Acisoga

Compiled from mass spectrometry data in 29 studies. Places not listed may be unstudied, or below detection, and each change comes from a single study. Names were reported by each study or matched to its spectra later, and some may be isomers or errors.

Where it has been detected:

  blood plasma (Homo sapiens)	12 studies
  feces (Homo sapiens)	4 studies
  blood serum (Homo sapiens)	3 studies
  urine (Homo sapiens)	2 studies
  right ventricle (Rattus norvegicus)	2 studies
  feces (microbial community with Homo sapiens)	2 studies
  cultured cells (Eggerthella lenta)	1 study
  cultured cells (Fusobacterium nucleatum)	1 study
  blood serum (Homo sapiens with Plasmodium falciparum)	1 study
  liver (Homo sapiens)	1 study
  cerebrospinal fluid (Homo sapiens)	1 study
  A549 cells (Homo sapiens)	1 study
  blood serum (Mus musculus)	1 study
  feces (Mus musculus)	1 study
  blood plasma (Mus musculus)	1 study
  portal vein plasma (Mus musculus)	1 study
  cecal contents (Mus musculus)	1 study
  blood plasma (Rattus norvegicus)	1 study
  hippocampus (Rattus norvegicus)	1 study
  cortex (Rattus norvegicus)	1 study
  hypothalamus (Rattus norvegicus)	1 study
  gastrocnemius muscle (Rattus norvegicus)	1 study
  skeletal muscle (vastus lateralis) (Rattus norvegicus)	1 study
  heart (Rattus norvegicus)	1 study
  kidney (Rattus norvegicus)	1 study
  colon (Rattus norvegicus)	1 study
  spleen (Rattus norvegicus)	1 study
  ovary (Rattus norvegicus)	1 study
  lung (Rattus norvegicus)	1 study
  small intestine (Rattus norvegicus)	1 study
  liver (Rattus norvegicus)	1 study
  white adipose tissue (Rattus norvegicus)	1 study
  vena cava (Rattus norvegicus)	1 study

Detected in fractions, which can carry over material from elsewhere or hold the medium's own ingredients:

  HT-29 cells, culture medium (Homo sapiens)	1 study
  Caco-2 cells, culture medium (Homo sapiens)	1 study

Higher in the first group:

  blood plasma of healthy omnivorous adult women; 4-day vegetarian diet vs habitual omnivorous diet: 1.6x (n=35)
  serum of adult male C57BL/6J mice; ozone vs air exposure, both on normal drinking water: 2x (n=8)
  serum of adult male C57BL/6J mice; antibiotic cocktail vs normal drinking water, both exposed to air: 2.2x (n=7)
  cecal contents of male 129S1 mice fed a high-fat diet vs cecal contents of male C57BL/6J mice fed a high-fat diet; 129S1 vs C57BL/6J: 8.3x (n=6)
  cecal contents of male 129S6 mice fed a high-fat diet vs cecal contents of male C57BL/6J mice fed a high-fat diet; 129S6 vs C57BL/6J: 5.6x (n=6)
  right ventricular free wall of adult male rats; monocrotaline with vehicle vs control: 2.4x (n=10)

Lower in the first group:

  blood plasma of healthy adults with overweight or obesity; high-dose glucagon vs placebo, both at 71 h of infusion: 1.8x (n=10)
  feces of infants and young children; age 2 months vs birth: 2.9x (n=40)
  feces of adult male C57BL/6 mice; specific pathogen free microbiota vs germ-free: 2.7x (n=6)
  gastrocnemius muscle of adult male F344 rats; 8 weeks of endurance training vs sedentary control: 1.6x (n=5)
  heart of young adult male F344 rats; 8 weeks of endurance training vs sedentary control: 1.6x (n=5)
  right ventricular free wall of adult male rats; SC144 vs vehicle, both in monocrotaline rats: 2.2x (n=10)
  spleen of adult male F344 rats; 8 weeks of endurance training vs sedentary control: 1.7x (n=5)